## Unconventional myosin-Ib (Myo1b) in Mus musculus (entries 1 to 165 of 331)

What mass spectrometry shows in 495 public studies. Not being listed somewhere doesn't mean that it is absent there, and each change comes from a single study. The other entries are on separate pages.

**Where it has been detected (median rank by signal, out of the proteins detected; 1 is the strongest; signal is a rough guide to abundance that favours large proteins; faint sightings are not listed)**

mesangial cells: rank 100 of 3500 (1 study)
lens fiber cells: rank 94 of 2300 (1 study)
embryo head: rank 210 of 7400 (1 study)
colon epithelium (Mus musculus with Citrobacter rodentium): rank 220 of 6300 (1 study)
cortical astrocytes: rank 240 of 6500 (1 study)
glomeruli: rank 310 of 9700 (1 study)
fibroblasts: rank 310 of 7900 (1 study)
lung fibroblasts: rank 300 of 7100 (1 study)
LLC cells: rank 270 of 5500 (1 study)
alveolar type 2 cells: rank 250 of 3700 (1 study)
lung: rank 290 of 5000 (21 studies, middle half 210 to 460)
B16-F10 cells: rank 380 of 7400 (1 study)
forebrain: rank 460 of 7600 (1 study)
oocytes: rank 250 of 2000 (5 studies, 190 to 490)
B16 cells: rank 410 of 5600 (1 study)
cerebral microvessels: rank 270 of 2300 (1 study)
osteoclasts: rank 330 of 3400 (1 study)
lens: rank 320 of 3100 (2 studies, 190 to 460)
full-grown oocytes: rank 340 of 3200 (2 studies, 290 to 380)
lung neutrophils: rank 380 of 3800 (1 study)
gastric epithelial cells: rank 420 of 4400 (1 study)
germinal vesicle oocytes: rank 400 of 3800 (2 studies, 260 to 540)
kidney glomerulus: rank 660 of 8800 (1 study)
NSC-34 cells: rank 670 of 6300 (1 study)
anterior presomitic mesoderm: rank 740 of 7500 (1 study)
blastocyst: rank 570 of 4200 (3 studies, 400 to 640)
somites: rank 770 of 7500 (1 study)
LM3 cells: rank 690 of 5800 (1 study)
lung tumor: rank 650 of 5000 (2 studies, 170 to 1100)
posterior presomitic mesoderm: rank 800 of 7400 (1 study)
MH22a cells: rank 750 of 6300 (1 study)
cortical neurons (Mus musculus with West Nile virus): rank 660 of 4800 (1 study)
dorsal root ganglion: rank 900 of 7900 (3 studies, 530 to 2600)
cardiac outflow tract: rank 840 of 6200 (1 study)
pancreatic cancer cells: rank 900 of 7100 (1 study)
sperm: rank 710 of 4200 (3 studies, 130 to 940)
mIMCD-3 cells: rank 800 of 5100 (2 studies, 570 to 1000)
hepatocytes: rank 910 of 6600 (3 studies, 150 to 1100)
neocortex: rank 810 of 5100 (1 study)
colon tuft cells: rank 340 of 830 (1 study)
spermatocytes: rank 1000 of 7000 (1 study)
reprogrammed hepatocytes: rank 750 of 3800 (1 study)
pulmonary artery smooth muscle cells: rank 580 of 2200 (1 study)
spinal cord neural stem cells: rank 920 of 5400 (1 study)
colon epithelial cells: rank 880 of 4700 (5 studies, 360 to 1900)
skeletal muscle endothelial cells: rank 370 of 810 (1 study)
retinal progenitor cells: rank 910 of 4700 (1 study)
spinal cord stem cell cultures: rank 960 of 4900 (1 study)
head: rank 1000 of 5800 (1 study)
colon (Mus musculus with Citrobacter rodentium): rank 950 of 4700 (1 study)
podocytes: rank 1200 of 7400 (1 study)
back skin: rank 900 of 3600 (1 study)
ovary: rank 1300 of 6900 (2 studies, 750 to 1800)
liver: rank 1100 of 4800 (87 studies, middle half 540 to 1500)
neuroblastoma tumor: rank 1400 of 8200 (2 studies, 920 to 1900)
cortical thymic epithelial cells: rank 850 of 2900 (1 study)
diaphragm: rank 1200 of 6100 (1 study)
bEnd.3 cells: rank 1200 of 5300 (2 studies, 910 to 1500)
embryonic cerebral cortex: rank 1300 of 6200 (2 studies, 1100 to 1400)
forepaw: rank 960 of 3500 (1 study)
intestinal crypt (Paneth cell-enriched): rank 520 of 1000 (1 study)
sciatic nerve: rank 1300 of 6400 (5 studies, 440 to 1600)
stomach: rank 1400 of 7700 (3 studies, 1100 to 2000)
thalamus: rank 1600 of 8800 (1 study)
heart endothelial cells: rank 480 of 820 (1 study)
KP-1 cells: rank 1000 of 3600 (1 study)
tenocytes: rank 1300 of 6200 (1 study)
epididymal white adipose tissue: rank 1300 of 5500 (4 studies, 790 to 2700)
gonadal adipose tissue: rank 1400 of 6400 (1 study)
muscle stem cells: rank 1300 of 5900 (2 studies, 640 to 2000)
gastruloids: rank 1300 of 5000 (1 study)
subcutaneous adipose tissue: rank 1700 of 8700 (1 study)
NCU10K cells: rank 1100 of 3600 (1 study)
skin: rank 1400 of 5400 (2 studies, 1200 to 1600)
neural progenitor cells: rank 1300 of 4600 (2 studies, 1100 to 1600)
pancreatic epithelial cells: rank 1400 of 5400 (1 study)
large intestine: rank 1700 of 7300 (1 study)
cortical neurons: rank 1500 of 5800 (6 studies, 770 to 2800)
cardiomyocytes: rank 1500 of 5800 (2 studies, 1100 to 1900)
proximal colon: rank 1500 of 5900 (1 study)
NIH-3T3 cells: rank 1400 of 4900 (7 studies, 890 to 2400)
lung endothelial cells: rank 600 of 900 (1 study)
8-cell embryo: rank 1300 of 3900 (2 studies, 1200 to 1400)
embryonic fibroblasts: rank 1600 of 5900 (22 studies, middle half 1200 to 2600)
primary hepatocytes: rank 1400 of 4900 (2 studies, 1200 to 1700)
hepatoma cells: rank 1900 of 8600 (1 study)
tail tendon: rank 1000 of 2300 (1 study)
morula: rank 830 of 1600 (3 studies, 570 to 1000)
spermatogonia: rank 1600 of 5900 (2 studies, 1300 to 2000)
pancreatic islets: rank 1800 of 7200 (4 studies, 1500 to 3000)
pericytes: rank 1500 of 5000 (1 study)
AML12 cells: rank 1600 of 5600 (2 studies)
visceral adipose tissue: rank 2000 of 8700 (1 study)
iKras PDAC cells: rank 1600 of 5100 (1 study)
pluripotent stem cells: rank 1800 of 7000 (1 study)
neural retina: rank 1700 of 6200 (2 studies, 1500 to 2000)
glomerulus: rank 1400 of 4200 (5 studies, 600 to 2100)
Paneth cells (Mus musculus with Salmonella enterica): rank 1500 of 4600 (1 study)
colon: rank 1400 of 3900 (9 studies, middle half 950 to 1600)
RAW264.7 cells (Mus musculus with Streptococcus suis): rank 1200 of 2800 (1 study)
tendon: rank 1200 of 3000 (2 studies, 790 to 1700)
N9 microglia: rank 1800 of 6300 (1 study)
Paneth cells: rank 1600 of 4600 (1 study)
pancreas: rank 1900 of 7000 (3 studies, 770 to 2600)
liver sinusoidal endothelial cells: rank 1900 of 6500 (1 study)
lymph node fibroblastic reticular cells: rank 1200 of 2800 (1 study)
embryonic stem cells: rank 1700 of 5000 (24 studies, middle half 1400 to 2100)
neural stem cells: rank 1500 of 4000 (3 studies, 730 to 1600)
subcutaneous white adipose tissue: rank 2000 of 7100 (2 studies, 1600 to 2400)
muscle satellite cells: rank 1200 of 2700 (1 study)
lung tumor-derived cells: rank 1100 of 2000 (1 study)
small cell lung cancer cells: rank 1900 of 5700 (1 study)
sublingual gland: rank 1500 of 3900 (1 study)
prefrontal cortex: rank 1900 of 5600 (4 studies, 1200 to 2500)
intestinal epithelial cells: rank 2100 of 7300 (1 study)
kidney: rank 1900 of 5700 (19 studies, middle half 1600 to 2500)
inhibitory forebrain neurons: rank 1500 of 3800 (1 study)
brain: rank 2000 of 6000 (27 studies, middle half 1200 to 2500)
pancreatic cancer organoids: rank 1800 of 5100 (1 study)
primary neurons: rank 2500 of 9200 (1 study)
distal colon: rank 2000 of 6000 (1 study)
intestinal organoids: rank 1900 of 5300 (2 studies, 1100 to 2700)
mini-oocytes: rank 2000 of 6000 (1 study)
paw skin: rank 2200 of 6900 (2 studies, 2200 to 2300)
adipose tissue: rank 2200 of 6500 (1 study)
back skin dermis: rank 1200 of 1900 (1 study)
heart: rank 1800 of 4500 (12 studies, middle half 1200 to 2400)
CGR8 cells: rank 2100 of 6000 (1 study)
calvarial osteoblasts: rank 2000 of 4800 (1 study)
submandibular gland: rank 1800 of 3900 (1 study)
embryo: rank 2100 of 5400 (2 studies, 1100 to 3100)
ileum: rank 2200 of 6100 (1 study)
hippocampus: rank 2100 of 5200 (11 studies, middle half 2000 to 2800)
MIN6 cells: rank 2200 of 5600 (2 studies, 1600 to 2800)
skin fibroblasts: rank 2100 of 5400 (1 study)
ear dermis: rank 1300 of 2000 (1 study)
blood basophils: rank 1800 of 3700 (1 study)
brain endothelial cells: rank 1800 of 3700 (6 studies, 420 to 2700)
Pfa1 embryonic fibroblasts: rank 1600 of 2800 (1 study)
primary myoblasts: rank 2200 of 5000 (2 studies, 1400 to 2900)
late 2-cell embryo: rank 2200 of 5200 (2 studies)
synovial fluid cells: rank 1700 of 3100 (1 study)
mammary tumor cells: rank 1600 of 2700 (1 study)
brown adipose tissue: rank 2100 of 4700 (7 studies, 880 to 3700)
cultured microglia: rank 2700 of 7000 (1 study)
MII oocytes: rank 2300 of 5200 (3 studies, 460 to 2800)
cecum: rank 2100 of 4200 (1 study)
cortico-hippocampal neurons: rank 2000 of 4000 (1 study)
cancer-associated fibroblasts: rank 2400 of 5500 (1 study)
lung adenocarcinoma cells: rank 2400 of 5500 (1 study)
Neuro-2a cells: rank 2700 of 6900 (3 studies, 1300 to 2900)
jejunum: rank 2900 of 7600 (2 studies, 2600 to 3200)
muscle-tendon junction: rank 2000 of 3400 (1 study)
fetal liver HSPCs: rank 1900 of 3300 (1 study)
gonadal white adipocytes: rank 3000 of 7600 (1 study)
Hepa 1-6 cells: rank 2700 of 6100 (2 studies, 2500 to 2800)
skeletal muscle: rank 2100 of 3700 (6 studies, 1400 to 4700)
striatum: rank 2600 of 5700 (7 studies, 750 to 3400)
retina: rank 2400 of 4800 (7 studies, 1600 to 4500)
liver-recruited macrophages: rank 2400 of 4600 (1 study)
tibialis anterior muscle: rank 1900 of 3000 (1 study)
late 1-cell embryo: rank 2600 of 5200 (2 studies, 2500 to 2600)
testis: rank 3100 of 7800 (4 studies, 1900 to 3900)
small intestine: rank 2700 of 6000 (2 studies, 1700 to 3800)
bone marrow-derived macrophages: rank 2900 of 6500 (3 studies, 1400 to 4500)